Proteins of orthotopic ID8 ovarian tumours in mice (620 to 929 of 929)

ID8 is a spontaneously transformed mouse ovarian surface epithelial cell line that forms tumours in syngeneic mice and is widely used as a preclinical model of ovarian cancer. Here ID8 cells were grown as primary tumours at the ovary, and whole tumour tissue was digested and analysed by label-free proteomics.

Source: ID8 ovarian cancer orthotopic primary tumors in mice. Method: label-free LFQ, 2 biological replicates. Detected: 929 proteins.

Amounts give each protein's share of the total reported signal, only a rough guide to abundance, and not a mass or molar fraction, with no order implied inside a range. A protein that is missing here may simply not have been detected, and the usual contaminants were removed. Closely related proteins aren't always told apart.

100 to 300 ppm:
* Cpsf1
* Eif3d
* Emc2
* Emilin2
* Eml2
* Gpc1
* Grsf1
* Irf2bp2
* Mcm3
* Msh2
* Mybbp1a
* Nr2c2
* Polr2i
* Psat1
* Psmb5
* Selenof
* Septin8
* Tmlhe
* Uqcc2
* Utp4
* Vps13a

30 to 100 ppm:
* Abhd6
* Acp1
* Acsl1
* Acsl5
* Ahctf1
* Aifm2
* Aldh4a1
* Anxa9
* Aoc3
* Apoc1
* Aqr
* Arid1a
* Arl3
* Arl6ip5
* Atad2b
* Atp6ap1
* Atp6v1e1
* Bacc1
* Bag1
* Baz1b
* Bop1
* Camk1
* Camk2g
* Cast
* Cdkn2aip
* Cdr2l
* Cisd2
* Clpb
* Clpx
* Cmas
* Cnot1
* Cnot7
* Coasy
* Col14a1
* Copg2
* Cops2
* Cops5
* Coro1c
* Cpe
* Cpsf2
* Cstf3
* Ctnnbl1
* Cul4b
* Cutc
* Dcaf7
* Dcaf8
* Ddi2
* Ddx21
* Ddx39a
* Ddx42
* Ddx46
* Dhrs1
* Dnajc3
* Dync1h1
* Eed
* Ehmt2
* Eif1ax/Eif1a
* Eif4g1
* Emc4
* Eny2
* Epn3
* Exosc4
* Exosc7
* Fam114a1
* Farsb
* Fermt2
* Galc
* Gas6
* Gas7
* Gfm1
* Glb1
* Golgb1
* Gpc4
* Gpld1
* Gstt1
* Gtf2i
* Gtf3c3
* Gusb
* H2-Eb1
* H2-K1
* H6pd
* Hk2
* Hsdl1
* Htra1
* Inf2
* Ints14
* Ints5
* Itih1
* Itih3
* Jund
* Kctd12
* Lama5
* Lamtor2
* Lemd2
* Macf1
* Mad1l1
* Mavs
* Mbnl1/Mbnl2
* Mcat
* Mcm7
* Mecp2
* Mecr
* Mff
* Mphosph10
* Mrpl11
* Mrpl18
* Mrpl37
* Mrps16
* Mrps27
* Mtif2
* Mtrex
* Napg
* Naxe
* Ncln
* Ndufaf7
* Nifk
* Nol6
* Nol8
* Nop10
* Nploc4
* Npr1
* Nsf
* Nsun2
* Nt5c3b
* Nt5e
* Nvl
* Nxf1
* Ogt
* Olfml3
* Pafah1b2
* Pbx1/Pbx2
* Pcm1
* Pcyox1l
* Pdlim7
* Pdpr
* Pds5b
* Pef1
* Pgs1
* Pitpna
* Plcd1
* Plin2
* Plpbp
* Pnpt1
* Poldip3
* Pomk
* Ppie
* Ppih
* Ppp3ca
* Pptc7
* Prcp
* Prkag1
* Prpf4
* Prpf6
* Psmd12
* Psme3
* Ptcd3
* Ptk2
* Ptpmt1
* Pwp2
* Pycr3
* Qdpr
* Rac1/Rac3
* Ranbp3
* Rars1
* Rcc2
* Rdh13
* Rdx
* Rhot1
* Rmnd1
* Rpl22l1
* Rps27l
* Rragc/Rragd
* Sae1
* Safb2
* Samhd1
* Sars1
* Sart3
* Sdr39u1
* Sec23b
* Serhl
* Serpinb1a
* Sgsh
* Sirt2
* Skic8
* Slc25a10
* Smarcc1
* Smndc1
* Sntb1
* Stag2
* Stk26
* Strn
* Supt6h
* Susd2
* Sympk
* Synpo
* Taf5
* Thoc1
* Thoc5
* Thoc6
* Tial1
* Timm17b
* Tmem43
* Tnks1bp1
* Tnxb
* Tollip
* Trim32
* Trmt112
* Tspan8
* Ttll12
* Ubap2l
* Ube2g1
* Ufd1
* Usf2
* Vps28
* Vps4b
* Vwa5a
* Wasf2
* Wdr18
* Wdr43
* Wdr75
* Wt1
* Wtap
* Xab2
* Xrn2
* Ylpm1
* Zmynd8

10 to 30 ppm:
* Acot1
* Acsl4
* Adprh
* Aebp1
* Ahsa1
* Ap1g1
* Ap1m1
* Cdc42bpb
* Chid1
* Commd10
* Commd3
* Coq3
* Csnk2a2
* Ctr9
* Ctsc
* Dab2
* Dync1i2
* Emg1
* Ermp1
* F13a1
* Farp1
* Gca
* Gid8
* Gns
* Haao
* Ipo5
* Las1l
* Lrrc59
* Mrps23
* Mrps35
* Msi1
* Mta2
* Mta3
* Myo18a
* Myo1d
* Ndrg3
* Ndufaf2
* Nelfcd
* Nup50
* Oxnad1
* Paf1
* Pbdc1
* Phf14
* Plekha7
* Polr2b
* Sort1
* Sparcl1
* Sts
* Ubxn4
* Uchl5
* Wdr5

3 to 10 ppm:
* Ank1
* Cd2ap
* Dhrs7
* Get4
* Ints3
* Lnpep
* Mfsd10
* Spryd4
* Tln2
* Tom1l2
* Xpnpep3
* Zw10